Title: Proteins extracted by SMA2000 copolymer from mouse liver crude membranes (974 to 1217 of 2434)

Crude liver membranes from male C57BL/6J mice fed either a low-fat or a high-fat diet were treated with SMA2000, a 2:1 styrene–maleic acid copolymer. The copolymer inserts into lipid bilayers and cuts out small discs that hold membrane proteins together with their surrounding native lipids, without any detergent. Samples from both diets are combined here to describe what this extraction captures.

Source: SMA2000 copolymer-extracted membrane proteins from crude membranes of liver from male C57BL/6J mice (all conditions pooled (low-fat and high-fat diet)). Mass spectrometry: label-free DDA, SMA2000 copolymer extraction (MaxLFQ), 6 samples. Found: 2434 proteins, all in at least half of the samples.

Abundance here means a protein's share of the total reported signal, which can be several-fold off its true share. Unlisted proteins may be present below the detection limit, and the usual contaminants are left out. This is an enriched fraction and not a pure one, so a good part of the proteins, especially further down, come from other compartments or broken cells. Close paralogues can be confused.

rank,symbol,accession,protein_name,share (ppm),seen_in,annotated_in
974,Sec24a,Q3U2P1,Protein transport protein Sec24A,120,6/6,cytoplasmic vesicle and copii-coated vesicle membrane
975,Lmf2,Q8C3X8,Lipase maturation factor 2,120,6/6,endoplasmic reticulum
976,Ptges2,Q8BWM0,Prostaglandin E synthase 2,120,6/6,Golgi and nucleus
977,Ralb,Q9JIW9,Ras-related protein Ral-B,120,6/6,cell membrane and midbody
978,Pex14,Q9R0A0,Peroxisomal membrane protein PEX14,120,6/6,peroxisome
979,Nfix,P70257,Nuclear factor 1 X-type,120,6/6,nucleus
980,Tram1,Q91V04,Translocating chain-associated membrane protein 1,120,6/6,endoplasmic reticulum
981,Pgrmc2,Q80UU9,Membrane-associated progesterone receptor component 2,120,6/6,membrane and nucleus
982,Pex11a,Q9Z211,Peroxisomal membrane protein 11A,120,6/6,peroxisome
983,Mrpl17,Q9D8P4,Large ribosomal subunit protein bL17m,120,6/6,mitochondrion
984,Pcbp2,Q61990,Poly(rC)-binding protein 2,120,6/6,nucleus and cytoplasm
985,Abcg2,Q7TMS5,Broad substrate specificity ATP-binding cassette transporter ABCG2,120,6/6,cell membrane and apical cell membrane
986,Enpep,P16406,Glutamyl aminopeptidase,120,6/6,cell membrane
987,Abcb7,Q61102,"Iron-sulfur clusters transporter ABCB7, mitochondrial",120,6/6,mitochondrion
988,Agpat3,Q9D517,1-acyl-sn-glycerol-3-phosphate acyltransferase gamma,110,6/6,endoplasmic reticulum and nucleus
989,Arl6ip1,Q9JKW0,ADP-ribosylation factor-like protein 6-interacting protein 1,110,6/6,endomembrane system and endoplasmic reticulum
990,Mrps22,Q9CXW2,Small ribosomal subunit protein mS22,110,6/6,mitochondrion
991,Cenpv,Q9CXS4,Centromere protein V,110,6/6,chromosome and centromere
992,Copb2,O55029,Coatomer subunit beta',110,6/6,cytoplasm and cytosol
993,Akr1d1,Q8VCX1,Aldo-keto reductase family 1 member D1,110,6/6,cytoplasm
994,Ywhaz,P63101,14-3-3 protein zeta/delta,110,6/6,cytoplasm and melanosome
995,Slc4a4,O88343,Electrogenic sodium bicarbonate cotransporter 1,110,6/6,basolateral cell membrane and cell membrane
996,Capza1,P47753,F-actin-capping protein subunit alpha-1,110,6/6,cytoplasm and cytoskeleton
997,Mcfd2,Q8K5B2,Multiple coagulation factor deficiency protein 2 homolog,110,6/6,endoplasmic reticulum and Golgi
998,Alcam,Q61490,CD166 antigen,110,6/6,cell membrane and cell projection
999,Suox,Q8R086,"Sulfite oxidase, mitochondrial",110,6/6,mitochondrion
1000,Dhrs7,Q9CXR1,Dehydrogenase/reductase SDR family member 7,110,6/6,endoplasmic reticulum
1001,St13,Q99L47,Hsc70-interacting protein,110,6/6,cytoplasm
1002,Eif3c,Q8R1B4,Eukaryotic translation initiation factor 3 subunit C,110,6/6,cytoplasm
1003,Tomm40,Q9QYA2,Mitochondrial import receptor subunit TOM40 homolog,110,6/6,mitochondrion
1004,Plec,Q9QXS1,Plectin,110,6/6,cytoplasm and cytoskeleton
1005,Gc,P21614,Vitamin D-binding protein,110,6/6,secreted
1006,Aimp1,P31230,Aminoacyl tRNA synthase complex-interacting multifunctional protein 1,110,6/6,nucleus and cytoplasm
1007,Arf4,P61750,ADP-ribosylation factor 4,110,6/6,Golgi and membrane
1008,Eif4b,Q8BGD9,Eukaryotic translation initiation factor 4B,110,6/6,
1009,Dhtkd1,A2ATU0,2-oxoadipate dehydrogenase complex component E1,110,6/6,mitochondrion
1010,Tmem109,Q3UBX0,Voltage-gated monoatomic cation channel TMEM109,110,6/6,nucleus and endoplasmic reticulum
1011,Plg,P20918,Plasminogen,110,6/6,secreted
1012,Erg28,Q9ERY9,Ergosterol biosynthetic protein 28 homolog,110,6/6,endoplasmic reticulum
1013,Ppa1,Q9D819,Inorganic pyrophosphatase,110,6/6,cytoplasm
1014,Rab8a,P55258,Ras-related protein Rab-8A,110,6/6,cell membrane and Golgi
1015,Baat,Q91X34,Bile acid-CoA:amino acid N-acyltransferase,110,6/6,cytoplasm and cytosol
1016,Dnpep,Q9Z2W0,Aspartyl aminopeptidase,110,6/6,cytoplasm
1017,Myl12b,Q3THE2,Myosin regulatory light chain 12B,110,6/6,
1018,Tor1aip2,Q8BYU6,Torsin-1A-interacting protein 2,110,6/6,endoplasmic reticulum and nucleus
1019,Uba1,Q02053,Ubiquitin-like modifier-activating enzyme 1,110,6/6,cytoplasm and mitochondrion
1020,Dnaja2,Q9QYJ0,DnaJ homolog subfamily A member 2,110,6/6,membrane
1021,Pym1,Q8CHP5,Partner of Y14 and mago,110,6/6,cytoplasm and nucleus
1022,Eif4h,Q9WUK2,Eukaryotic translation initiation factor 4H,110,5/6,cytoplasm and perinuclear region
1023,Prelp,Q9JK53,Prolargin,110,6/6,secreted and extracellular space
1024,Ran,P62827,GTP-binding nuclear protein Ran,110,6/6,nucleus and cytoplasm
1025,Cyp3a25,O09158,Cytochrome P450 3A25,110,6/6,endoplasmic reticulum and microsome membrane
1026,Nipsnap3b,Q9CQE1,Protein NipSnap homolog 3B,110,6/6,cytoplasm and cytosol
1027,Caprin1,Q60865,Caprin-1,110,6/6,cytoplasm and cytoplasmic ribonucleoprotein granule
1028,Iars1,Q8BU30,"Isoleucine--tRNA ligase, cytoplasmic",110,6/6,cytoplasm and cytosol
1029,Cpox,P36552,"Oxygen-dependent coproporphyrinogen-III oxidase, mitochondrial",110,6/6,mitochondrion
1030,Hint2,Q9D0S9,Adenosine 5'-monophosphoramidase HINT2,110,6/6,mitochondrion
1031,Arl1,P61211,ADP-ribosylation factor-like protein 1,110,6/6,Golgi and membrane
1032,Rac1,P63001,Ras-related C3 botulinum toxin substrate 1,110,6/6,cell membrane and melanosome
1033,Dpyd,Q8CHR6,Dihydropyrimidine dehydrogenase [NADP(+)],110,6/6,cytoplasm
1034,Nsfl1c,Q9CZ44,NSFL1 cofactor p47,110,6/6,nucleus and Golgi
1035,Coa3,Q9D2R6,"Cytochrome c oxidase assembly factor 3 homolog, mitochondrial",110,6/6,mitochondrion
1036,Get3,O54984,ATPase GET3,100,6/6,cytoplasm and endoplasmic reticulum
1037,Iah1,Q9DB29,Isoamyl acetate-hydrolyzing esterase 1 homolog,100,6/6,
1038,Coq6,Q8R1S0,"Ubiquinone biosynthesis monooxygenase COQ6, mitochondrial",100,6/6,mitochondrion and Golgi
1039,Hint1,P70349,Adenosine 5'-monophosphoramidase HINT1,100,6/6,cytoplasm and nucleus
1040,Prrc1,Q3UPH1,Protein PRRC1,100,6/6,Golgi and cytoplasm
1041,Plin3,Q9DBG5,Perilipin-3,100,6/6,lipid droplet and endosome membrane
1042,Eprs1,Q8CGC7,Bifunctional glutamate/proline--tRNA ligase,100,6/6,cytoplasm and cytosol
1043,Emc1,Q8C7X2,ER membrane protein complex subunit 1,100,6/6,endoplasmic reticulum
1044,Elavl1,P70372,ELAV-like protein 1,100,6/6,cytoplasm and nucleus
1045,Tpp2,Q64514,Tripeptidyl-peptidase 2,100,6/6,cytoplasm and nucleus
1046,Arl6ip5,Q8R5J9,PRA1 family protein 3,100,6/6,endoplasmic reticulum and cell membrane
1047,Scamp1,Q8K021,Secretory carrier-associated membrane protein 1,100,6/6,Golgi and recycling endosome membrane
1048,Drg1,P32233,Developmentally-regulated GTP-binding protein 1,100,6/6,nucleus and cytoplasm
1049,Tubb5,P99024,Tubulin beta-5 chain,100,6/6,cytoplasm and cytoskeleton
1050,Cd81,P35762,CD81 antigen,100,6/6,cell membrane and basolateral cell membrane
1051,Eif5,P59325,Eukaryotic translation initiation factor 5,100,6/6,cytoplasm
1052,Tapbp,Q9R233,Tapasin,100,6/6,endoplasmic reticulum
1053,Usp14,Q9JMA1,Ubiquitin carboxyl-terminal hydrolase 14,100,6/6,cytoplasm and cell membrane
1054,Eif3f,Q9DCH4,Eukaryotic translation initiation factor 3 subunit F,100,6/6,cytoplasm
1055,Kynu,Q9CXF0,Kynureninase,100,6/6,cytoplasm and cytosol
1056,Idh3a,Q9D6R2,"Isocitrate dehydrogenase [NAD] subunit alpha, mitochondrial",100,6/6,mitochondrion
1057,Sec31a,Q3UPL0,Protein transport protein Sec31A,100,6/6,cytoplasm and cytoplasmic vesicle
1058,Atp1b3,P97370,Sodium/potassium-transporting ATPase subunit beta-3,100,6/6,apical cell membrane and basolateral cell membrane
1059,Sepsecs,Q6P6M7,O-phosphoseryl-tRNA(Sec) selenium transferase,100,6/6,cytoplasm
1060,Gck,P52792,Hexokinase-4,100,6/6,cytoplasm and nucleus
1061,Ccdc93,Q7TQK5,Coiled-coil domain-containing protein 93,100,6/6,early endosome
1062,Serpina3k,P07759,Serine protease inhibitor A3K,100,6/6,secreted
1063,Mettl26,Q9DCS2,Methyltransferase-like 26,100,6/6,
1064,Sec61g,P60060,Protein transport protein Sec61 subunit gamma,100,6/6,endoplasmic reticulum
1065,Ece1,Q4PZA2,Endothelin-converting enzyme 1,100,6/6,cell membrane
1066,Slc22a1,O08966,Solute carrier family 22 member 1,100,6/6,basolateral cell membrane and apical cell membrane
1067,Atad1,Q9D5T0,Outer mitochondrial transmembrane helix translocase,100,6/6,mitochondrion and peroxisome
1068,Fdps,Q920E5,Farnesyl pyrophosphate synthase,100,6/6,cytoplasm
1069,Tmod3,Q9JHJ0,Tropomodulin-3,99,6/6,cytoplasm and cytoskeleton
1070,Ugt1a2,P70691,UDP-glucuronosyltransferase 1-2,99,6/6,microsome and endoplasmic reticulum
1071,Apoa4,P06728,Apolipoprotein A-IV,99,6/6,secreted
1072,Preb,Q9WUQ2,Guanine nucleotide-exchange factor SEC12,99,6/6,endoplasmic reticulum and nucleus
1073,Ceacam1,P31809,Cell adhesion molecule CEACAM1,99,6/6,cell membrane and lateral cell membrane
1074,Gng12,Q9DAS9,Guanine nucleotide-binding protein G(I)/G(S)/G(O) subunit gamma-12,99,6/6,cell membrane
1075,Tm9sf3,Q9ET30,Transmembrane 9 superfamily member 3,99,6/6,membrane
1076,Cmbl,Q8R1G2,Carboxymethylenebutenolidase homolog,99,6/6,cytoplasm and cytosol
1077,Gm4952,Q5FW57,Glycine N-acyltransferase-like protein,99,6/6,mitochondrion
1078,Adrm1,Q9JKV1,Proteasomal ubiquitin receptor ADRM1,99,6/6,cytoplasm and nucleus
1079,Selenbp2,Q63836,Selenium-binding protein 2,98,6/6,nucleus and cytoplasm
1080,Rab6a,P35279,Ras-related protein Rab-6A,98,6/6,Golgi and cytoplasmic vesicle
1081,Srsf3,P84104,Serine/arginine-rich splicing factor 3,98,6/6,nucleus and cytoplasm
1082,Acp5,Q05117,Tartrate-resistant acid phosphatase type 5,98,6/6,lysosome
1083,Tln1,P26039,Talin-1,98,6/6,cell projection and ruffle membrane
1084,Mtnd1,P03888,NADH-ubiquinone oxidoreductase chain 1,98,6/6,mitochondrion
1085,Mrps30,Q9D0G0,Large ribosomal subunit protein mL65,97,6/6,mitochondrion
1086,Sco1,Q5SUC9,"Protein SCO1 homolog, mitochondrial",97,6/6,mitochondrion
1087,Cyp17a1,P27786,"Steroid 17-alpha-hydroxylase/17,20 lyase",97,6/6,endoplasmic reticulum and microsome membrane
1088,Napa,Q9DB05,Alpha-soluble NSF attachment protein,97,6/6,cell membrane
1089,Copz1,P61924,Coatomer subunit zeta-1,97,6/6,cytoplasm and Golgi
1090,Soat2,O88908,Sterol O-acyltransferase 2,97,6/6,endoplasmic reticulum
1091,Snrpd1,P62315,Small nuclear ribonucleoprotein Sm D1,97,6/6,cytoplasm and cytosol
1092,Tars1,Q9D0R2,"Threonine--tRNA ligase 1, cytoplasmic",96,6/6,cytoplasm
1093,Ywhab,Q9CQV8,14-3-3 protein beta/alpha,96,6/6,cytoplasm and melanosome
1094,Fads1,Q920L1,Acyl-CoA (8-3)-desaturase,96,6/6,endoplasmic reticulum and mitochondrion
1095,Trap1,Q9CQN1,"Heat shock protein 75 kDa, mitochondrial",96,6/6,mitochondrion
1096,Mrc1,Q61830,Macrophage mannose receptor 1,96,6/6,endosome membrane and cell membrane
1097,Tm9sf4,Q8BH24,Transmembrane 9 superfamily member 4,96,6/6,membrane and Golgi
1098,Mrps12,O35680,Small ribosomal subunit protein uS12m,95,6/6,mitochondrion
1099,Atp6v1a,P50516,V-type proton ATPase catalytic subunit A,95,6/6,cytoplasm and cytosol
1100,Vmp1,Q99KU0,Vacuole membrane protein 1,95,6/6,endoplasmic reticulum and cell membrane
1101,A1cf,Q5YD48,APOBEC1 complementation factor,95,6/6,nucleus and endoplasmic reticulum
1102,Rbm3,O89086,RNA-binding protein 3,95,6/6,nucleus and cytoplasm
1103,Tpd52l2,Q9CYZ2,Tumor protein D54,95,6/6,
1104,Dhx9,O70133,ATP-dependent RNA helicase A,95,6/6,nucleus and nucleoplasm
1105,Eif3d,O70194,Eukaryotic translation initiation factor 3 subunit D,95,6/6,cytoplasm
1106,Cand1,Q6ZQ38,Cullin-associated NEDD8-dissociated protein 1,95,6/6,cytoplasm and nucleus
1107,Upb1,Q8VC97,Beta-ureidopropionase,94,6/6,cytoplasm
1108,Arpc2,Q9CVB6,Actin-related protein 2/3 complex subunit 2,94,6/6,cytoplasm and cytoskeleton
1109,Mrpl28,Q9D1B9,Large ribosomal subunit protein bL28m,94,6/6,mitochondrion
1110,Dhcr24,Q8VCH6,Delta(24)-sterol reductase,94,6/6,endoplasmic reticulum and Golgi
1111,Opa3,Q505D7,Optic atrophy 3 protein homolog,94,6/6,mitochondrion
1112,Fkbp8,O35465,Peptidyl-prolyl cis-trans isomerase FKBP8,94,6/6,mitochondrion
1113,Coro1c,Q9WUM4,Coronin-1C,93,6/6,cell membrane and cell projection
1114,Steap4,Q923B6,Metalloreductase STEAP4,93,6/6,cell membrane and Golgi
1115,Pdap1,Q3UHX2,28 kDa heat- and acid-stable phosphoprotein,92,6/6,
1116,Mtdh,Q80WJ7,Protein LYRIC,92,6/6,endoplasmic reticulum and nucleus
1117,Eva1a,Q91WM6,Protein eva-1 homolog A,92,6/6,endoplasmic reticulum and lysosome
1118,Eif3j1,Q3UGC7,Eukaryotic translation initiation factor 3 subunit J-A,92,6/6,cytoplasm
1119,Snx2,Q9CWK8,Sorting nexin-2,92,6/6,early endosome membrane and cell projection
1120,Eif3a,P23116,Eukaryotic translation initiation factor 3 subunit A,92,6/6,cytoplasm and cytoskeleton
1121,Vps26a,P40336,Vacuolar protein sorting-associated protein 26A,92,6/6,cytoplasm and endosome membrane
1122,Srsf2,Q62093,Serine/arginine-rich splicing factor 2,92,6/6,nucleus and nucleoplasm
1123,Ilvbl,Q8BU33,2-hydroxyacyl-CoA lyase 2,92,6/6,endoplasmic reticulum
1124,Ssb,P32067,Lupus La protein homolog,91,6/6,nucleus
1125,Ptpmt1,Q66GT5,Phosphatidylglycerophosphatase and protein-tyrosine phosphatase 1,91,6/6,mitochondrion
1126,Tmx1,Q8VBT0,Thioredoxin-related transmembrane protein 1,91,6/6,endoplasmic reticulum and mitochondrion
1127,Slc26a1,P58735,Sulfate anion transporter 1,91,6/6,cell membrane and basolateral cell membrane
1128,Timm17b,Q9Z0V7,Mitochondrial import inner membrane translocase subunit Tim17-B,91,6/6,mitochondrion
1129,Ap2s1,P62743,AP-2 complex subunit sigma,91,6/6,cell membrane and membrane
1130,Hsd17b7,O88736,3-keto-steroid reductase/17-beta-hydroxysteroid dehydrogenase 7,90,6/6,endoplasmic reticulum
1131,Abca6,Q8K441,ATP-binding cassette sub-family A member 6,90,6/6,Golgi
1132,Cdh2,P15116,Cadherin-2,90,6/6,cell membrane and sarcolemma
1133,Mrps35,Q8BJZ4,Small ribosomal subunit protein mS35,90,6/6,mitochondrion
1134,Magt1,Q9CQY5,Dolichyl-diphosphooligosaccharide--protein glycosyltransferase subunit MAGT1,89,6/6,cell membrane and endoplasmic reticulum
1135,Slc6a12,P31651,Sodium- and chloride-dependent betaine transporter,89,6/6,basolateral cell membrane and cell membrane
1136,Tbl2,Q9R099,Transducin beta-like protein 2,89,6/6,
1137,Nadk2,Q8C5H8,"NAD kinase 2, mitochondrial",89,6/6,mitochondrion
1138,Snx3,O70492,Sorting nexin-3,89,6/6,early endosome and cytoplasmic vesicle
1139,Ctnna1,P26231,Catenin alpha-1,89,6/6,cytoplasm and cytoskeleton
1140,Selenot,P62342,Thioredoxin reductase-like selenoprotein T,89,6/6,endoplasmic reticulum
1141,Mrpl15,Q9CPR5,Large ribosomal subunit protein uL15m,89,6/6,mitochondrion
1142,Timm23,Q9WTQ8,Mitochondrial import inner membrane translocase subunit Tim23,89,6/6,mitochondrion
1143,Mcts1,Q9DB27,Malignant T-cell-amplified sequence 1,89,6/6,cytoplasm
1144,Acad10,Q8K370,Acyl-CoA dehydrogenase family member 10,88,6/6,
1145,Pex16,Q91XC9,Peroxisomal membrane protein PEX16,88,6/6,peroxisome
1146,Mrps21,P58059,Small ribosomal subunit protein bS21m,88,6/6,mitochondrion
1147,Pam16,Q9CQV1,Mitochondrial import inner membrane translocase subunit TIM16,87,6/6,mitochondrion
1148,Spr,Q64105,Sepiapterin reductase,87,6/6,cytoplasm
1149,Dera,Q91YP3,Deoxyribose-phosphate aldolase,87,6/6,cytoplasm and cytoplasmic granule
1150,Ap2b1,Q9DBG3,AP-2 complex subunit beta,87,6/6,cell membrane and membrane
1151,Alg5,Q9DB25,Dolichyl-phosphate beta-glucosyltransferase,87,6/6,endoplasmic reticulum
1152,Hnrnpm,Q9D0E1,Heterogeneous nuclear ribonucleoprotein M,87,6/6,nucleus
1153,Blvrb,Q923D2,Flavin reductase (NADPH),86,6/6,cytoplasm
1154,Lmf1,Q3U3R4,Lipase maturation factor 1,86,6/6,endoplasmic reticulum
1155,Dync1h1,Q9JHU4,Cytoplasmic dynein 1 heavy chain 1,86,6/6,cytoplasm and cytoskeleton
1156,Fbl,P35550,rRNA 2'-O-methyltransferase fibrillarin,86,6/6,nucleus and nucleolus
1157,Sptan1,P16546,"Spectrin alpha chain, non-erythrocytic 1",86,6/6,cytoplasm and cytoskeleton
1158,Fgb,Q8K0E8,Fibrinogen beta chain,86,6/6,secreted
1159,Mrrf,Q9D6S7,"Ribosome-recycling factor, mitochondrial",86,6/6,mitochondrion
1160,Pbld2,Q9CXN7,Phenazine biosynthesis-like domain-containing protein 2,86,6/6,
1161,Prpf19,Q99KP6,Pre-mRNA-processing factor 19,85,6/6,nucleus and nucleoplasm
1162,Faf2,Q3TDN2,FAS-associated factor 2,85,6/6,cytoplasm and lipid droplet
1163,Aspdh,Q9DCQ2,Aspartate dehydrogenase domain-containing protein,85,6/6,
1164,Phyh,O35386,"Phytanoyl-CoA dioxygenase, peroxisomal",85,6/6,peroxisome
1165,Sec62,Q8BU14,Translocation protein SEC62,85,6/6,endoplasmic reticulum
1166,Gna11,P21278,Guanine nucleotide-binding protein subunit alpha-11,85,6/6,cell membrane and cytoplasm
1167,Fga,E9PV24,Fibrinogen alpha chain,85,6/6,secreted
1168,Sri,Q6P069,Sorcin,85,6/6,cytoplasm and sarcoplasmic reticulum membrane
1169,Hp1bp3,Q3TEA8,Heterochromatin protein 1-binding protein 3,85,6/6,nucleus and chromosome
1170,Srpra,Q9DBG7,Signal recognition particle receptor subunit alpha,85,6/6,endoplasmic reticulum
1171,Kras,P32883,GTPase KRas,84,6/6,cell membrane and endomembrane system
1172,Hspa4,Q61316,Heat shock 70 kDa protein 4,84,6/6,cytoplasm
1173,Vwa8,Q8CC88,von Willebrand factor A domain-containing protein 8,84,6/6,mitochondrion
1174,Emc2,Q9CRD2,ER membrane protein complex subunit 2,84,6/6,endoplasmic reticulum
1175,Mrpl13,Q9D1P0,Large ribosomal subunit protein uL13m,84,6/6,mitochondrion
1176,Mrps27,Q8BK72,Small ribosomal subunit protein mS27,83,6/6,cytoplasm and mitochondrion
1177,Dcn,P28654,Decorin,83,6/6,secreted and extracellular space
1178,Micos13,Q8R404,MICOS complex subunit MIC13,83,6/6,mitochondrion
1179,Mrpl1,Q99N96,Large ribosomal subunit protein uL1m,83,6/6,mitochondrion
1180,Cdipt,Q8VDP6,CDP-diacylglycerol--inositol 3-phosphatidyltransferase,83,6/6,endoplasmic reticulum and cell membrane
1181,Eif3i,Q9QZD9,Eukaryotic translation initiation factor 3 subunit I,83,6/6,cytoplasm
1182,Rtn4,Q99P72,Reticulon-4,82,6/6,endoplasmic reticulum and cell membrane
1183,Slco2b1,Q8BXB6,Solute carrier organic anion transporter family member 2B1,82,6/6,cell membrane and basal cell membrane
1184,FAM120A,Q6A0A9,Constitutive coactivator of PPAR-gamma-like protein 1,82,6/6,cytoplasm and cell membrane
1185,Psmd5,Q8BJY1,26S proteasome non-ATPase regulatory subunit 5,82,6/6,
1186,Pde4dip,Q80YT7,Myomegalin,82,5/6,cytoplasm and cytoskeleton
1187,Tardbp,Q921F2,TAR DNA-binding protein 43,82,6/6,nucleus and cytoplasm
1188,Ruvbl1,P60122,RuvB-like 1,82,6/6,nucleus and nucleoplasm
1189,Marchf5,Q3KNM2,E3 ubiquitin-protein ligase MARCHF5,81,6/6,mitochondrion and endoplasmic reticulum
1190,Arf5,P84084,ADP-ribosylation factor 5,81,6/6,Golgi and cytoplasm
1191,Eif4a3,Q91VC3,Eukaryotic initiation factor 4A-III,81,6/6,nucleus and cytoplasm
1192,Crat,P47934,Carnitine O-acetyltransferase,81,6/6,endoplasmic reticulum and peroxisome
1193,Sec14l4,Q8R0F9,SEC14-like protein 4,81,6/6,
1194,Rad23b,P54728,UV excision repair protein RAD23 homolog B,81,6/6,nucleus and cytoplasm
1195,Cluh,Q5SW19,Clustered mitochondria protein homolog,80,6/6,cytoplasm and cytoplasmic granule
1196,Csad,Q9DBE0,Cysteine sulfinic acid decarboxylase,80,6/6,
1197,Tor1aip1,Q921T2,Torsin-1A-interacting protein 1,80,6/6,nucleus
1198,Ubxn4,Q8VCH8,UBX domain-containing protein 4,80,6/6,endoplasmic reticulum and nucleus
1199,Sts,P50427,Steryl-sulfatase,79,6/6,microsome membrane and endoplasmic reticulum
1200,Stbd1,Q8C7E7,Starch-binding domain-containing protein 1,79,6/6,preautophagosomal structure membrane and endoplasmic reticulum
1201,Oplah,Q8K010,5-oxoprolinase,79,6/6,cytoplasm and cytosol
1202,Ces2c,Q91WG0,Acylcarnitine hydrolase,79,6/6,microsome and endoplasmic reticulum
1203,Tmem120a,Q8C1E7,Transmembrane protein 120A,79,6/6,cell membrane and nucleus
1204,Mrpl49,Q9CQ40,Large ribosomal subunit protein mL49,79,6/6,mitochondrion
1205,Spryd4,Q91WK1,SPRY domain-containing protein 4,79,6/6,
1206,Nqo2,Q9JI75,Ribosyldihydronicotinamide dehydrogenase [quinone],79,6/6,cytoplasm
1207,Eif6,O55135,Eukaryotic translation initiation factor 6,79,6/6,cytoplasm and nucleus
1208,Mpv17,P19258,Mitochondrial inner membrane protein Mpv17,79,6/6,mitochondrion
1209,Apoa2,P09813,Apolipoprotein A-II,79,6/6,secreted
1210,Ehd3,Q9QXY6,EH domain-containing protein 3,78,6/6,recycling endosome membrane and cell membrane
1211,Nit1,Q8VDK1,Deaminated glutathione amidase,78,6/6,mitochondrion and cytoplasm
1212,Rhot1,Q8BG51,Mitochondrial Rho GTPase 1,78,6/6,mitochondrion
1213,Nceh1,Q8BLF1,Neutral cholesterol ester hydrolase 1,78,6/6,cell membrane and microsome
1214,Ighm,P01872,Immunoglobulin heavy constant mu,78,6/6,secreted and cell membrane
1215,Mrps9,Q9D7N3,Small ribosomal subunit protein uS9m,78,6/6,mitochondrion
1216,Upf1,Q9EPU0,Regulator of nonsense transcripts 1,78,6/6,cytoplasm and p-body
1217,Snrpf,P62307,Small nuclear ribonucleoprotein F,78,6/6,cytoplasm and cytosol